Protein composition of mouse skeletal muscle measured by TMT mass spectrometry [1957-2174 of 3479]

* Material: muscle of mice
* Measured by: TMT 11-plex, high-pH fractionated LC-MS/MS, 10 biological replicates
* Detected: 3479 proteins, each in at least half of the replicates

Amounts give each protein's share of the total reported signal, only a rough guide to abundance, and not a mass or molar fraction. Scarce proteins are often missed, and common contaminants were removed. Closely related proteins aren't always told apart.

Ifi205 [A0A1Z3MI21]: 31 ppm; Micu1 [Q8VCX5]: 31 ppm; Obsl1 [D3YYU8]: 31 ppm; Ctsz [Q9ES94]: 31 ppm; Mrps28 [Q9CY16]: 31 ppm; Tsnax [Q3TXK6]: 31 ppm; Ist1 [Q9CX00]: 31 ppm; Bclaf1 [Q8K019]: 31 ppm; ND5 [A0A023J5Y5]: 31 ppm; Plxna4 [Q80UG2]: 31 ppm.
Mrpl58 [Q8R035]: 31 ppm; Map1s [B2RWW1]: 31 ppm; Ubr3 [Q5U430]: 31 ppm; Vat1l [Q80TB8]: 31 ppm; Gng12 [A0A0N4SW28]: 31 ppm; Tma7 [Q14A47]: 31 ppm; Gaa [P70699]: 31 ppm; Phykpl [Q8R1K4]: 31 ppm; Ldhd [Q7TNG8]: 31 ppm; Ndufb6 [A2AP31]: 31 ppm.
Rraga [Q80X95]: 31 ppm; Clec3b [P43025]: 31 ppm; Lnpk [Q7TQ95]: 31 ppm; Tm9sf3 [Q571B0]: 31 ppm; Tubb4a [Q9D6F9]: 31 ppm; Gamt [O35969]: 30 ppm; Gls [D3Z7P3]: 30 ppm; Maip1 [Q8BHE8]: 30 ppm; Mrpl39 [Q9JKF7]: 30 ppm; Lars2 [Q14DP3]: 30 ppm.
Tmt1a [Q1XG79]: 30 ppm; Sh3gl1 [Q3TJB4]: 30 ppm; Ca4 [Q64444]: 30 ppm; Slc37a4 [A0A1L1SUI3]: 30 ppm; Rbbp9 [A2AN96]: 30 ppm; Stx4 [P70452]: 30 ppm; Fkbp9 [Q9Z247]: 30 ppm; Sf3b3 [B2RSV4]: 30 ppm; Epha4 [Q03137]: 30 ppm; Klkb1 [H9H9R5]: 30 ppm.
Parvb [Q9ES46]: 30 ppm; Ccdc9 [D3YW42]: 30 ppm; Gfap [P03995]: 30 ppm; Pon2 [Q62086]: 30 ppm; Coasy [Q9DBL7]: 30 ppm; Stam [Q3UMC8]: 30 ppm; Arih2 [Q3TK92]: 30 ppm; Mybbp1a [Q7TPV4]: 30 ppm; Golga4 [Q91VW5]: 30 ppm; Osbpl1a [Q91XL9]: 30 ppm.
Zbed5 [B2RPU8]: 30 ppm; Mrpl37 [Q921S7]: 30 ppm; Abcb7 [Q61102]: 30 ppm; Akap1 [O08715]: 30 ppm; Snap29 [Q9ERB0]: 30 ppm; Pgam5 [A1A4A7]: 30 ppm; Mrpl24 [Q9CQ06]: 30 ppm; Efl1 [Q8C0D5]: 30 ppm; Stxbp1 [O08599]: 30 ppm; Glyr1 [D3YYT1]: 30 ppm.
Mrps22 [Q9CXW2]: 29 ppm; Ifi35 [Q9D8C4]: 29 ppm; Mgst1 [E9QJW0]: 29 ppm; Atpaf1 [H3BLL2]: 29 ppm; Mlycd [Q99J39]: 29 ppm; Apex1 [Q544Z7]: 29 ppm; Tcea1 [Q3UPE0]: 29 ppm; QNG1 [G3X8U3]: 29 ppm; Nudt16 [Q6P3D0]: 29 ppm; Anp32b [Q9EST5]: 29 ppm.
Adipoq [Q60994]: 29 ppm; Fdx1 [P46656]: 29 ppm; Gcsh [Q91WK5]: 29 ppm; Sord [Q64442]: 29 ppm; Sfxn3 [Q91V61]: 29 ppm; Cmas [A0A0R4J0B4]: 29 ppm; Dynlrb1 [A2AVR9]: 29 ppm; Hbs1l [Q69ZS7]: 29 ppm; Ociad2 [Q9D8W7]: 29 ppm; Kpna4 [A0A0B4J1E7]: 29 ppm.
Etfrf1 [Q91V16]: 29 ppm; Selenof [A0A0R4J0K1]: 29 ppm; Tmed7 [D3YZZ5]: 29 ppm; Cyth1 [A2A517]: 29 ppm; Nrd1 [A2A9Q2]: 28 ppm; Mkrn2 [Q9ERV1]: 28 ppm; Abra [Q8BUZ1]: 28 ppm; Tbc1d17 [Q3UDU6]: 28 ppm; Snf8 [Q9CZ28]: 28 ppm; Cnn3 [Q9DAW9]: 28 ppm.
Tdrd3 [Q91W18]: 28 ppm; Fkbp2 [P45878]: 28 ppm; Rbm39 [Q8VH51]: 28 ppm; Nudt21 [Q9CQF3]: 28 ppm; Ltbp4 [B2RU79]: 28 ppm; Gmppa [Q3UNC0]: 28 ppm; Hspb3 [Q9QZ57]: 28 ppm; Snx12 [Q3V2H3]: 28 ppm; Rbx1 [P62878]: 28 ppm; Sec61a1 [P61620]: 28 ppm.
Scpep1 [Q920A5]: 28 ppm; Rpa1 [Q3U8B3]: 28 ppm; C8a [Q8K182]: 28 ppm; Mcam [Q8R2Y2]: 28 ppm; Ugdh [Q3TJ71]: 28 ppm; Afdn [E9Q9C3]: 28 ppm; Snrpd2 [Q14AF6]: 28 ppm; Hnrnph1 [Q8C2Q7]: 28 ppm; Ap1g1 [Q3UKX8]: 28 ppm; Khk [A0A0J9YTU1]: 28 ppm.
Rbm25 [B2RY56]: 28 ppm; Dnajc9 [Q91WN1]: 28 ppm; Hras [Q61411]: 28 ppm; Pam16 [Q9CQV1]: 28 ppm; Nolc1 [A0A286YDV7]: 28 ppm; Rcn1 [Q05186]: 28 ppm; Rab3a [Q0PD63]: 28 ppm; Klc2 [Q91YS4]: 28 ppm; Specc1l [A0A0R4J0J8]: 28 ppm; Maob [Q8BW75]: 27 ppm.
Dctn4 [Q8CBY8]: 27 ppm; Prpf6 [Q91YR7]: 27 ppm; Pfkl [P12382]: 27 ppm; Slc30a9 [Q5IRJ6]: 27 ppm; Slc25a31 [Q3V132]: 27 ppm; Ephb2 [P54763]: 27 ppm; Dnajc7 [Q3UL32]: 27 ppm; Pin1 [Q3UTI7]: 27 ppm; Araf [P04627]: 27 ppm; Pgm2l1 [Q8CAA7]: 27 ppm.
Akap8 [Q059U9]: 27 ppm; Rprd1b [Q9CSU0]: 27 ppm; Cbfb [Q08024]: 27 ppm; Fxr2 [Q3TA75]: 27 ppm; Acss2 [A2AQN4]: 27 ppm; Lims2 [Q91XD2]: 27 ppm; Cpne3 [Q3UJS6]: 27 ppm; Lman1 [Q3U944]: 27 ppm; Igfbp7 [E9Q5D9]: 27 ppm; Eepd1 [Q3TGW2]: 27 ppm.
Msra [Q9D6Y7]: 27 ppm; Gsk3a [Q2NL51]: 27 ppm; 1700021F05Rik [D3Z316]: 27 ppm; Hint3 [Q9CPS6]: 27 ppm; Ppp1r1a [Q9ERT9]: 27 ppm; Gnb1 [Q3TQ70]: 27 ppm; Bcam [Q99K86]: 27 ppm; Ccdc93 [Q7TQK5]: 26 ppm; Slc41a3 [G3X937]: 26 ppm; Rap1b [Q52L50]: 26 ppm.
Arfgap1 [V9GXM1]: 26 ppm; Trnt1 [Q8K1J6]: 26 ppm; Lrrfip2 [A0A0G2JEP4]: 26 ppm; Kcnj11 [Q61743]: 26 ppm; Agfg1 [A0A087WR52]: 26 ppm; Srp14 [P16254]: 26 ppm; Jup [Q02257]: 26 ppm; Sqstm1 [Q64337]: 26 ppm; Afg3l1 [Q920A7]: 26 ppm; Ngly1 [Q9JI78]: 26 ppm.
Mrps31 [Q61733]: 26 ppm; Abcd2 [Q61285]: 26 ppm; Lima1 [Q8C7S2]: 26 ppm; Hcls1 [P49710]: 26 ppm; Mrpl38 [Q8K2M0]: 26 ppm; Prrc1 [Q3UPH1]: 26 ppm; Aldoc [P05063]: 26 ppm; Dnajb1 [Q3TIT6]: 26 ppm; Nup205 [Q6ZQG1]: 26 ppm; Egfr [Q01279]: 26 ppm.
Rbm38 [Q62176]: 26 ppm; Cope [O89079]: 26 ppm; Rnf114 [Q9ET26]: 26 ppm; Abhd14b [E9QN99]: 26 ppm; Ucp3 [P56501]: 26 ppm; Ndufaf2 [Q3TLI6]: 26 ppm; Dnajb12 [Q8C4C9]: 26 ppm; Lsm3 [P62311]: 26 ppm; Enpep [Q52JJ6]: 26 ppm; Rab5c [P35278]: 26 ppm.
Arhgap10 [Q6Y5D8]: 26 ppm; Csnk2b [N0E4C0]: 26 ppm; Actl6a [Q3TF62]: 25 ppm; Lsm12 [Q9D0R8]: 25 ppm; Acsl6 [Q5F2D0]: 25 ppm; Dtd1 [Q9DD18]: 25 ppm; Mmaa [Q8C7H1]: 25 ppm; Uap1l1 [Q8BVK3]: 25 ppm; Tcof1 [H3BL37]: 25 ppm; Col4a1 [P02463]: 25 ppm.
Aven [Q9D9K3]: 25 ppm; Cdh5 [P55284]: 25 ppm; Hif1an [Q8BLR9]: 25 ppm; Fyttd1 [Q91Z49]: 25 ppm; Dcps [Q9DAR7]: 25 ppm; Nup93 [Q8BJ71]: 25 ppm; Nsun2 [A0A1S6GWH4]: 25 ppm; Bles03 [Q8VD62]: 25 ppm; Clasp1 [A0A087WQ31]: 25 ppm; Arhgef7 [Q9ES28]: 25 ppm.
Rhog [Q3UDZ1]: 25 ppm; Derl1 [Q3UGB8]: 25 ppm; Cdc5l [Q6A068]: 25 ppm; Ckap5 [A2AGT5]: 25 ppm; Snw1 [A0A0B4J1E2]: 25 ppm; Mcat [Q8R3F5]: 25 ppm; Srp68 [Q8BMA6]: 25 ppm; Pbdc1 [Q9D0B6]: 25 ppm; Prpf40a [Q9R1C7]: 25 ppm; Mtx1 [F7C846]: 25 ppm.
Isyna1 [Q9JHU9]: 25 ppm; Mcee [Q9D1I5]: 25 ppm; Rtn3 [Q9ES97]: 25 ppm; Mustn1 [Q99JI1]: 25 ppm; Tmem143 [G3X9F4]: 25 ppm; Pir [Q9D711]: 25 ppm; Dap3 [G3X9M0]: 25 ppm; Mipep [A6H611]: 25 ppm.